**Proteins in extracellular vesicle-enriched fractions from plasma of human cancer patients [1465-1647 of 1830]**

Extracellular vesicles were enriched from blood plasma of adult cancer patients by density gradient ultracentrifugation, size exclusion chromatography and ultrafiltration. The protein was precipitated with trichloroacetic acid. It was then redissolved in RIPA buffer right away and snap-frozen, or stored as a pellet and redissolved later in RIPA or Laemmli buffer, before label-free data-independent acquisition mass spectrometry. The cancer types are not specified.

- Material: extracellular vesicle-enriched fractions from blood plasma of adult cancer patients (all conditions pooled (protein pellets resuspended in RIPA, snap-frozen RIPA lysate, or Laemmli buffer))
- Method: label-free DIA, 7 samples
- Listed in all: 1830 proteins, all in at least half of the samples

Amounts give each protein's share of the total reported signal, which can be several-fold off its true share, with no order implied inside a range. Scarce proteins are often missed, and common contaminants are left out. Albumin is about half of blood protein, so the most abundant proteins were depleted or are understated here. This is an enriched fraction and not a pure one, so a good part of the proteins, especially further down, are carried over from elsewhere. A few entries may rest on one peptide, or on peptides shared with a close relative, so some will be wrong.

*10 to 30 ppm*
BAIAP2L1 (BAR/IMD domain-containing adapter protein 2-like 1) [Q9UHR4]: annotated in: cytoplasm and cytoskeleton; BID (BH3-interacting domain death agonist) [P55957]: annotated in: cytoplasm and mitochondrion; CTNND1 (Catenin delta-1) [O60716]: annotated in: cell junction and adherens junction; DIPK2A (Divergent protein kinase domain 2A) [Q8NDZ4]: annotated in: cytoplasmic vesicle and copi-coated vesicle; FASN (Fatty acid synthase) [P49327]: annotated in: cytoplasm and melanosome; GAS7 (Growth arrest-specific protein 7) [O60861]: annotated in: cytoplasm; GCLC (Glutamate--cysteine ligase catalytic subunit) [P48506]; GIMAP5 (GTPase IMAP family member 5) [Q96F15]: annotated in: lysosome and endosome; PMVK (Phosphomevalonate kinase) [Q15126]: annotated in: cytoplasm and cytosol; PRUNE1 (Exopolyphosphatase PRUNE1) [Q86TP1]: annotated in: cytoplasm and nucleus; PSMD5 (26S proteasome non-ATPase regulatory subunit 5) [Q16401]; SMAP2 (Stromal membrane-associated protein 2) [Q8WU79]: annotated in: cytoplasm; STX12 (Syntaxin-12) [Q86Y82]: annotated in: endosome membrane and Golgi; TSPAN33 (Tetraspanin-33) [Q86UF1]: annotated in: cell membrane and cell junction; TXNDC5 (Thioredoxin domain-containing protein 5) [Q8NBS9]: annotated in: endoplasmic reticulum.

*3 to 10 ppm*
ABCB1 (ATP-dependent translocase ABCB1) [P08183]: annotated in: cell membrane and apical cell membrane; ABCB11 (Bile salt export pump) [O95342]: annotated in: apical cell membrane and recycling endosome membrane; ABCC1 (Multidrug resistance-associated protein 1) [P33527]: annotated in: cell membrane and basolateral cell membrane; ABCC5 (ATP-binding cassette sub-family C member 5) [O15440]: annotated in: basolateral cell membrane and Golgi; ACO1 (Cytoplasmic aconitate hydratase) [P21399]: annotated in: cytoplasm and cytosol; ADA (Adenosine deaminase) [P00813]: annotated in: cell membrane and cell junction; ADGRE5 (Adhesion G protein-coupled receptor E5) [P48960]: annotated in: cell membrane and secreted; ADRM1 (Proteasomal ubiquitin receptor ADRM1) [Q16186]: annotated in: cytoplasm and nucleus; ANGPT1 (Angiopoietin-1) [Q15389]: annotated in: secreted; APPL2 (DCC-interacting protein 13-beta) [Q8NEU8]: annotated in: early endosome membrane and nucleus; ARHGAP17 (Rho GTPase-activating protein 17) [Q68EM7]: annotated in: membrane and cytoplasm; ARL3 (ADP-ribosylation factor-like protein 3) [P36405]: annotated in: Golgi and cytoplasm; ATG9A (Autophagy-related protein 9A) [Q7Z3C6]: annotated in: preautophagosomal structure membrane and cytoplasmic vesicle; ATP5MF (ATP synthase F(0) complex subunit f, mitochondrial) [P56134]: annotated in: mitochondrion; ATP6V1G1 (V-type proton ATPase subunit G 1) [O75348]: annotated in: apical cell membrane; ATP8A1 (Phospholipid-transporting ATPase IA) [Q9Y2Q0]: annotated in: cytoplasmic vesicle and secretory vesicle; BMP1 (Bone morphogenetic protein 1) [P13497]: annotated in: Golgi and secreted; BZW2 (eIF5-mimic protein 1) [Q9Y6E2]: annotated in: cytoplasm; C1QTNF3 (Complement C1q tumor necrosis factor-related protein 3) [Q9BXJ4]: annotated in: secreted; CALCRL (Calcitonin gene-related peptide type 1 receptor) [Q16602]: annotated in: cell membrane; CAPN7 (Calpain-7) [Q9Y6W3]: annotated in: nucleus; CCNY (Cyclin-Y) [Q8ND76]: annotated in: cell membrane and nucleus; CD2 (T-cell surface antigen CD2) [P06729]: annotated in: cell membrane; CHMP4A (Charged multivesicular body protein 4a) [Q9BY43]: annotated in: cytoplasmic vesicle membrane and late endosome membrane; CHSY1 (Chondroitin sulfate synthase 1) [Q86X52]: annotated in: Golgi and secreted; CKAP5 (Cytoskeleton-associated protein 5) [Q14008]: annotated in: cytoplasm and cytoskeleton; CKB (Creatine kinase B-type) [P12277]: annotated in: cytoplasm and cytosol; COPB1 (Coatomer subunit beta) [P53618]: annotated in: cytoplasm and Golgi; COPS5 (COP9 signalosome complex subunit 5) [Q92905]: annotated in: cytoplasm and cytosol.
COPZ1 (Coatomer subunit zeta-1) [P61923]: annotated in: cytoplasm and Golgi; CUTA (Protein CutA) [O60888]; CYTH3/CYTH1/CYTH2 (Cytohesin-3) [O43739]: annotated in: cytoplasm and cytosol; DCTN3 (Dynactin subunit 3) [O75935]: annotated in: cytoplasm and cytoskeleton; DDX3X (ATP-dependent RNA helicase DDX3X) [O00571]: annotated in: cell membrane and nucleus; DNAJA1 (DnaJ homolog subfamily A member 1) [P31689]: annotated in: membrane and cytoplasm; DNAJC7 (DnaJ homolog subfamily C member 7) [Q99615]: annotated in: cytoplasm and nucleus; DOCK5 (Dedicator of cytokinesis protein 5) [Q9H7D0]: annotated in: cytoplasm and cell membrane; EDIL3 (EGF-like repeat and discoidin I-like domain-containing protein 3) [O43854]: annotated in: secreted; EIF3B (Eukaryotic translation initiation factor 3 subunit B) [P55884]: annotated in: cytoplasm and stress granule; EIF3CL/EIF3C (Eukaryotic translation initiation factor 3 subunit C-like protein) [B5ME19]: annotated in: cytoplasm; EIF3F (Eukaryotic translation initiation factor 3 subunit F) [O00303]: annotated in: cytoplasm; EIF3L (Eukaryotic translation initiation factor 3 subunit L) [Q9Y262]: annotated in: cytoplasm; ELMO1 (Engulfment and cell motility protein 1) [Q92556]: annotated in: cytoplasm and cell membrane; ENPEP (Glutamyl aminopeptidase) [Q07075]: annotated in: cell membrane; EPS15L1 (Epidermal growth factor receptor substrate 15-like 1) [Q9UBC2]: annotated in: cell membrane and nucleus; ERAP1 (Endoplasmic reticulum aminopeptidase 1) [Q9NZ08]: annotated in: endoplasmic reticulum; EXOC2 (Exocyst complex component 2) [Q96KP1]: annotated in: midbody and midbody ring; EXOC3 (Exocyst complex component 3) [O60645]: annotated in: cytoplasm and perinuclear region; FAM234B (Protein FAM234B) [A2RU67]: annotated in: membrane and Golgi; FARP1 (FERM, ARHGEF and pleckstrin domain-containing protein 1) [Q9Y4F1]: annotated in: cell membrane and synapse; FBXL20 (F-box/LRR-repeat protein 20) [Q96IG2]: annotated in: cytoplasm; FBXO7 (F-box only protein 7) [Q9Y3I1]: annotated in: cytoplasm and nucleus; FCGRT (IgG receptor FcRn large subunit p51) [P55899]: annotated in: cell membrane and endosome membrane; FGD5 (FYVE, RhoGEF and PH domain-containing protein 5) [Q6ZNL6]: annotated in: cytoplasm and cytoskeleton; FGL2 (Fibroleukin) [Q14314]: annotated in: secreted; FLII (Protein flightless-1 homolog) [Q13045]: annotated in: nucleus and cytoplasm; FN3K (Fructosamine-3-kinase) [Q9H479]; FRMD8 (FERM domain-containing protein 8) [Q9BZ67]: annotated in: cytoplasm and cytosol.
GATD3 (Glutamine amidotransferase-like class 1 domain-containing protein 3, mitochondrial) [P0DPI2]: annotated in: mitochondrion; GBP1 (Guanylate-binding protein 1) [P32455]: annotated in: cytoplasmic vesicle membrane and Golgi; GIMAP8 (GTPase IMAP family member 8) [Q8ND71]: annotated in: endoplasmic reticulum and Golgi; GNG5 (Guanine nucleotide-binding protein G(I)/G(S)/G(O) subunit gamma-5) [P63218]: annotated in: cell membrane; GSK3B (Glycogen synthase kinase-3 beta) [P49841]: annotated in: cytoplasm and nucleus; GSPT1 (Eukaryotic peptide chain release factor GTP-binding subunit ERF3A) [P15170]; H1-5 (Histone H1.5) [P16401]: annotated in: nucleus and chromosome; HDHD2 (Haloacid dehalogenase-like hydrolase domain-containing protein 2) [Q9H0R4]; HLA-H (Putative HLA class I histocompatibility antigen, alpha chain H) [P01893]: annotated in: cell membrane; HMGB2 (High mobility group protein B2) [P26583]: annotated in: nucleus and chromosome; IGFALS (Insulin-like growth factor-binding protein complex acid labile subunit) [P35858]: annotated in: secreted and extracellular space; INSR (Insulin receptor) [P06213]: annotated in: cell membrane and late endosome; ITCH (E3 ubiquitin-protein ligase Itchy homolog) [Q96J02]: annotated in: cell membrane and cytoplasm; ITGA9 (Integrin alpha-9) [Q13797]: annotated in: membrane; JAM2 (Junctional adhesion molecule B) [P57087]: annotated in: cell membrane and cell junction; JAML (Junctional adhesion molecule-like) [Q86YT9]: annotated in: cell membrane and cell junction; KALRN (Kalirin) [O60229]: annotated in: cytoplasm and cytoskeleton; KCNA3 (Potassium voltage-gated channel subfamily A member 3) [P22001]: annotated in: cell membrane and cytoplasm; KPNA3 (Importin subunit alpha-4) [O00505]: annotated in: cytoplasm and nucleus; LAMTOR3 (Ragulator complex protein LAMTOR3) [Q9UHA4]: annotated in: late endosome membrane; LMAN1 (Protein ERGIC-53) [P49257]: annotated in: endoplasmic reticulum and Golgi; LMNA (Prelamin-A/C) [P02545]: annotated in: nucleus and nucleoplasm; LRP1 (Prolow-density lipoprotein receptor-related protein 1) [Q07954]: annotated in: cell membrane and membrane; MARK3 (MAP/microtubule affinity-regulating kinase 3) [P27448]: annotated in: cell membrane and cell projection; MOB1A (MOB kinase activator 1A) [Q9H8S9]; MTAP (S-methyl-5'-thioadenosine phosphorylase) [Q13126]: annotated in: cytoplasm and nucleus; MTSS1 (Protein MTSS 1) [O43312]: annotated in: cytoplasm and cytoskeleton; MYO1F (Unconventional myosin-If) [O00160]; NACA (Nascent polypeptide-associated complex subunit alpha, muscle-specific form) [E9PAV3]: annotated in: cytoplasm and nucleus.
NAMPT (Nicotinamide phosphoribosyltransferase) [P43490]: annotated in: nucleus and cytoplasm; NCF1B/NCF1C/NCF1 (Putative neutrophil cytosol factor 1B) [A6NI72]: annotated in: cytoplasm; NCF2 (Neutrophil cytosol factor 2) [P19878]: annotated in: cytoplasm; NCF4 (Neutrophil cytosol factor 4) [Q15080]: annotated in: cytoplasm and cytosol; NCKIPSD (NCK-interacting protein with SH3 domain) [Q9NZQ3]: annotated in: nucleus; NDUFA4 (Cytochrome c oxidase subunit NDUFA4) [O00483]: annotated in: mitochondrion; NEDD4L (E3 ubiquitin-protein ligase NEDD4-like) [Q96PU5]: annotated in: cytoplasm and Golgi; NIPSNAP3A (Protein NipSnap homolog 3A) [Q9UFN0]: annotated in: cytoplasm and cytosol; NME2 (Nucleoside diphosphate kinase B) [P22392]: annotated in: cytoplasm and cell projection; NPEPPS (Puromycin-sensitive aminopeptidase) [P55786]: annotated in: cytoplasm and cytosol; NUDT5 (ADP-sugar pyrophosphatase) [Q9UKK9]: annotated in: nucleus; NUMB (Protein numb homolog) [P49757]: annotated in: cell membrane and endosome membrane; OXCT1 (Succinyl-CoA:3-ketoacid coenzyme A transferase 1, mitochondrial) [P55809]: annotated in: mitochondrion; P2RY8 (S-geranylgeranyl-glutathione receptor P2RY8) [Q86VZ1]: annotated in: cell membrane; PABPC1 (Polyadenylate-binding protein 1) [P11940]: annotated in: cytoplasm and stress granule; PDLIM5 (PDZ and LIM domain protein 5) [Q96HC4]: annotated in: postsynaptic density and presynapse; PHGDH (D-3-phosphoglycerate dehydrogenase) [O43175]; PITPNB (Phosphatidylinositol transfer protein beta isoform) [P48739]: annotated in: Golgi and endoplasmic reticulum; PKLR (Pyruvate kinase PKLR) [P30613]; PKN1 (Serine/threonine-protein kinase N1) [Q16512]: annotated in: cytoplasm and nucleus; PKP1 (Plakophilin-1) [Q13835]: annotated in: cell junction and desmosome; PLCB2 (1-phosphatidylinositol 4,5-bisphosphate phosphodiesterase beta-2) [Q00722]; PLEC (Plectin) [Q15149]: annotated in: cytoplasm and cytoskeleton; PLPP3 (Phospholipid phosphatase 3) [O14495]: annotated in: cell membrane and basolateral cell membrane; PLS3 (Plastin-3) [P13797]: annotated in: cytoplasm; PLSCR1 (Phospholipid scramblase 1) [O15162]: annotated in: cell membrane and nucleus; PLXNC1 (Plexin-C1) [O60486]: annotated in: membrane; PPP6C (Serine/threonine-protein phosphatase 6 catalytic subunit) [O00743]: annotated in: mitochondrion and cytoplasm; PRKACA (cAMP-dependent protein kinase catalytic subunit alpha) [P17612]: annotated in: cytoplasm and cell membrane.
PRKAG1 (5'-AMP-activated protein kinase subunit gamma-1) [P54619]; PROC (Vitamin K-dependent protein C) [P04070]: annotated in: secreted and Golgi; PSMB3 (Proteasome subunit beta type-3) [P49720]: annotated in: cytoplasm and nucleus; PSMC6 (26S proteasome regulatory subunit 10B) [P62333]: annotated in: cytoplasm and nucleus; PTPA (Serine/threonine-protein phosphatase 2A activator) [Q15257]: annotated in: cytoplasm and nucleus; PTPRG (Receptor-type tyrosine-protein phosphatase gamma) [P23470]: annotated in: membrane; RAB31 (Ras-related protein Rab-31) [Q13636]: annotated in: Golgi and early endosome; RAB4B (Ras-related protein Rab-4B) [P61018]: annotated in: cell membrane and early endosome membrane; RNPEP (Aminopeptidase B) [Q9H4A4]: annotated in: secreted; RPL14 (Large ribosomal subunit protein eL14) [P50914]: annotated in: cytoplasm; RPL3 (Large ribosomal subunit protein uL3) [P39023]: annotated in: nucleus and nucleolus; RPL4 (Large ribosomal subunit protein uL4) [P36578]: annotated in: cytoplasm; RPN2 (Dolichyl-diphosphooligosaccharide--protein glycosyltransferase subunit 2) [P04844]: annotated in: endoplasmic reticulum; RPS6 (Small ribosomal subunit protein eS6) [P62753]: annotated in: cytoplasm and nucleus; RRAS2 (Ras-related protein R-Ras2) [P62070]: annotated in: cell membrane and Golgi; RUVBL1 (RuvB-like 1) [Q9Y265]: annotated in: nucleus and nucleoplasm; S100A11 (Protein S100-A11) [P31949]: annotated in: cytoplasm and nucleus; S1PR1 (Sphingosine 1-phosphate receptor 1) [P21453]: annotated in: cell membrane and endosome; SCAMP3 (Secretory carrier-associated membrane protein 3) [O14828]: annotated in: membrane; SCFD1 (Sec1 family domain-containing protein 1) [Q8WVM8]: annotated in: cytoplasm and endoplasmic reticulum; SEMA4A (Semaphorin-4A) [Q9H3S1]: annotated in: cell membrane; SEMA4D (Semaphorin-4D) [Q92854]: annotated in: cell membrane; SERBP1 (SERPINE1 mRNA-binding protein 1) [Q8NC51]: annotated in: cytoplasm and nucleus; SH3GL1 (Endophilin-A2) [Q99961]: annotated in: cytoplasm and early endosome membrane; SLC12A7 (Solute carrier family 12 member 7) [Q9Y666]: annotated in: cell membrane; SNX18 (Sorting nexin-18) [Q96RF0]: annotated in: endomembrane system and endosome membrane; SNX6 (Sorting nexin-6) [Q9UNH7]: annotated in: early endosome and early endosome membrane; SPARCL1 (SPARC-like protein 1) [Q14515]: annotated in: secreted and extracellular space; SSBP1 (Single-stranded DNA-binding protein, mitochondrial) [Q04837]: annotated in: mitochondrion.
SSR1 (Translocon-associated protein subunit alpha) [P43307]: annotated in: endoplasmic reticulum; STAT3 (Signal transducer and activator of transcription 3) [P40763]: annotated in: cytoplasm and nucleus; STK4 (Serine/threonine-protein kinase 4) [Q13043]: annotated in: cytoplasm and nucleus; SUSD1 (Sushi domain-containing protein 1) [Q6UWL2]: annotated in: membrane; SWAP70 (Switch-associated protein 70) [Q9UH65]: annotated in: cytoplasm and cell membrane; THBD (Thrombomodulin) [P07204]: annotated in: membrane; TMED8 (Protein TMED8) [Q6PL24]; TNPO1 (Transportin-1) [Q92973]: annotated in: cytoplasm and nucleus; TREM1 (Triggering receptor expressed on myeloid cells 1) [Q9NP99]: annotated in: cell membrane and secreted; TSPAN4 (Tetraspanin-4) [O14817]: annotated in: cell membrane; TTR (Transthyretin) [P02766]: annotated in: secreted and cytoplasm; TUBB3 (Tubulin beta-3 chain) [Q13509]: annotated in: cytoplasm and cytoskeleton; TUFM (Elongation factor Tu, mitochondrial) [P49411]: annotated in: mitochondrion; TYK2 (Non-receptor tyrosine-protein kinase TYK2) [P29597]; UBE2L3 (Ubiquitin-conjugating enzyme E2 L3) [P68036]: annotated in: nucleus and cytoplasm; UBR4 (E3 ubiquitin-protein ligase UBR4) [Q5T4S7]: annotated in: cytoplasm and cytoskeleton; USO1 (General vesicular transport factor p115) [O60763]: annotated in: cytoplasm and cytosol; USP12/USP46 (Ubiquitin carboxyl-terminal hydrolase 12) [O75317]: annotated in: nucleus and cytoplasm; VAPA (Vesicle-associated membrane protein-associated protein A) [Q9P0L0]: annotated in: endoplasmic reticulum and cell membrane; VPS26B (Vacuolar protein sorting-associated protein 26B) [Q4G0F5]: annotated in: cytoplasm and membrane; XPO1 (Exportin-1) [O14980]: annotated in: cytoplasm and nucleus; XPO7 (Exportin-7) [Q9UIA9]: annotated in: cytoplasm and nucleus; ZG16B (Pancreatic adenocarcinoma up-regulated factor) [Q96DA0]: annotated in: secreted and cytoplasm.